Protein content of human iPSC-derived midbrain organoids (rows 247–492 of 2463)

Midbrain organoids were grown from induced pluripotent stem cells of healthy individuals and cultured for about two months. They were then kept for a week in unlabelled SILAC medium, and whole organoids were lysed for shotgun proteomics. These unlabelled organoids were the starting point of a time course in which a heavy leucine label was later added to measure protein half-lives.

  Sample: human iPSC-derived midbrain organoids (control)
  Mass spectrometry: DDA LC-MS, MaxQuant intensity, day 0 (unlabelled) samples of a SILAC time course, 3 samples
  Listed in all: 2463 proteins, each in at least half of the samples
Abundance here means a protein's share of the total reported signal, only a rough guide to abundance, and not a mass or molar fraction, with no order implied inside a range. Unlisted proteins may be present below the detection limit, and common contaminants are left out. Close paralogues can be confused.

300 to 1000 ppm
symbol	protein_id
AARS1	P49588
ACLY	P53396
ACTR3	P61158
ADD2	P35612
ADH5	P11766
ALDH2	P05091
ANXA5	P08758
AP1B1	Q10567
ATAT1	Q5SQI0
ATP1B1	P05026
CCAR2	Q8N163
CEP170	Q5SW79
CNDP2	Q96KP4
CNTFR	P26992
CORO1A	P31146
CS	O75390
CSE1L	P55060
CSNK2A1/CSNK2A3	P68400
CTNNB1	P35222
CXADR	P78310
DARS1	P14868
DDAH1	O94760
DDB1	Q16531
DDX1	Q92499
DDX6	P26196
DPP3	Q9NY33
DYNC1LI1	Q9Y6G9
DYNC1LI2	O43237
EEF1D	P29692
EIF4A2	Q14240
ELAVL1	Q15717
ELAVL2	Q12926
EPB41L1	Q9H4G0
FUS	P35637
G3BP2	Q9UN86
GGH	Q92820
GPC2	Q8N158
GPM6A	P51674
GSN	P06396
H2BC21	Q16778
HDGF	P51858
HDGFL3	Q9Y3E1
HNRNPR	O43390
HNRNPUL2	Q1KMD3
IMMT	Q16891
IMPDH2	P12268
IRGQ	Q8WZA9
ISYNA1	Q9NPH2
KHDRBS1	Q07666
KIF5B	P33176
MACF1	Q9UPN3
MSN	P26038
MYO5A	Q9Y4I1
NACA	E9PAV3
NAP1L1	P55209
NUMA1	Q14980
OLA1	Q9NTK5
OTUB1	Q96FW1
PA2G4	Q9UQ80
PARP1	P09874
PCBP2	Q15366
PFKM	P08237
PFN1	P07737
PGM2L1	Q6PCE3
PPA1	Q15181
PRDX1	Q06830
PRPF19	Q9UMS4
PSMA1	P25786
PSMC2	P35998
PSMC4	P43686
PSMD11	O00231
PSMD6	Q15008
RAB11B/RAB11A	Q15907
RAB2A	P61019
RAB7A	P51149
RAD23B	P54727
RPLP0/RPLP0P6	P05388
RPS25	P62851
RUVBL2	Q9Y230
SCRN1	Q12765
SEPTIN2	Q15019
SEPTIN3	Q9UH03
SEPTIN6	Q14141
SERPINH1	P50454
SLC3A2	P08195
SRSF1	Q07955
SSB	P05455
STRAP	Q9Y3F4
STX7	O15400
TALDO1	P37837
TBCB	Q99426
TPM4	P67936
TPR	P12270
TRIM2	Q9C040
VGF	O15240
VPS35	Q96QK1
YARS1	P54577

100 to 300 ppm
gene_name	accession
AKR1A1	P14550
ALDH7A1	P49419
AMPH	P49418
ANXA6	P08133
AP2A2	O94973
APEX1	P27695
API5	Q9BZZ5
ARPC1A	Q92747
ARPC2	O15144
ARPC4	P59998
ATP5F1C	P36542
ATP6V1E1	P36543
ATP6V1H	Q9UI12
ATXN10	Q9UBB4
BTBD17	A6NE02
C1QBP	Q07021
CACNA2D1	P54289
CACYBP	Q9HB71
CAMK2D	Q13557
CAPZA2	P47755
CAPZB	P47756
CAT	P04040
CDH2	P19022
CIRBP	Q14011
CKAP5	Q14008
CLASP2	O75122
CLIC1	O00299
CLIP2	Q9UDT6
COPB2	P35606
COPS4	Q9BT78
CORO1C	Q9ULV4
CRIP2	P52943
CYFIP2	Q96F07
DDX3X	O00571
DDX5	P17844
DLD	P09622
DLST	P36957
DNAJC13	O75165
DNM1L	O00429
EDIL3	O43854
EFTUD2	Q15029
EIF4A3	P38919
EIF4G2	P78344
EPM2AIP1	Q7L775
EPS15L1	Q9UBC2
FARSB	Q9NSD9
FKBP3	Q00688
GARS1	P41250
GLOD4	Q9HC38
GLUD1/GLUD2	P00367
GNAI1	P63096
GNAI2	P04899
GNAQ	P50148
GSR	P00390
HNRNPAB	Q99729
HNRNPDL	O14979
HSD17B4	P51659
HSPE1	P61604
HSPG2	P98160
IPO7	O95373
JPT1	Q9UK76
KTN1	Q86UP2
LRPPRC	P42704
LRRC47	Q8N1G4
MAP4	P27816
MAP6	Q96JE9
MAPRE2	Q15555
MPRIP	Q6WCQ1
MTCL3	Q5TF21
NAPA	P54920
NARS1	O43776
NASP	P49321
NEDD4L	Q96PU5
NIPSNAP1	Q9BPW8
NME1	P15531
NOVA2	Q9UNW9
NUDC	Q9Y266
NUP62	P37198
PARK7	Q99497
PCBP1	Q15365
PCYOX1	Q9UHG3
PDCD6IP	Q8WUM4
PFKL	P17858
PFN2	P35080
PGRMC1	O00264
PHGDH	O43175
PLD3	Q8IV08
PPP1CA	P62136
PPP1R7	Q15435
PPP3CB	P16298
PRDX5	P30044
PRDX6	P30041
PRKACA	P17612
PRKDC	P78527
PSIP1	O75475
PSMA5	P28066
PSMA6	P60900
PSMC1	P62191
PSMC3	P17980
PSMC5	P62195
PSMD13	Q9UNM6
PSMD4	P55036
PSMD7	P51665
PSPC1	Q8WXF1
PUF60	Q9UHX1
RAB10	P61026
RAB14	P61106
RAP1GDS1	P52306
RPLP2	P05387
RPN1	P04843
RPN2	P04844
RPS3	P23396
RTCB	Q9Y3I0
RTN1	Q16799
RTN3	O95197
SAFB	Q15424
SEPTIN5	Q99719
SF3A1	Q15459
SF3B1	O75533
SFXN1	Q9H9B4
SHTN1	A0MZ66
SLC25A5	P05141
SMAP2	Q8WU79
SNAP91	O60641
SNCA	P37840
SNRNP200	O75643
SPTBN2	O15020
STMN2	Q93045
STOML2	Q9UJZ1
STX12	Q86Y82
SYN1	P17600
SYT1	P21579
TARDBP	Q13148
TMPO	P42167
TNC	P24821
TP53BP1	Q12888
TRA2B	P62995
TRIM46	Q7Z4K8
TXNRD1	Q16881
U2AF2	P26368
UBA2	Q9UBT2
UBE2N/UBE2NL	P61088
UBQLN2	Q9UHD9
UGP2	Q16851
UPF1	Q92900
USP14	P54578
VAMP2/VAMP3	P63027
VCL	P18206
VTA1	Q9NP79